espG1 ESX-1 secretion-associated protein EspG1, Mycolicibacterium smegmatis

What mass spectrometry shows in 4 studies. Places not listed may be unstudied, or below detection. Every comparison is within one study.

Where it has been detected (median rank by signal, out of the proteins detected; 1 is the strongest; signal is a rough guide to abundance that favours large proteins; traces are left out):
* cultured cells  rank 1000 of 3600 (4 studies, 670 to 1600)

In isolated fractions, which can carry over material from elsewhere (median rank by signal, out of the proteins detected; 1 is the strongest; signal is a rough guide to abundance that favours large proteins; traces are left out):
* cultured cells, ribosomes  rank 810 of 3100 (1 study)

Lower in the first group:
* heat shock 45 °C for 3 h vs 37 °C, wild type [Mycolicibacterium smegmatis MC2 155 cultures grown in 7H9 medium]: 1.9-fold (n=3)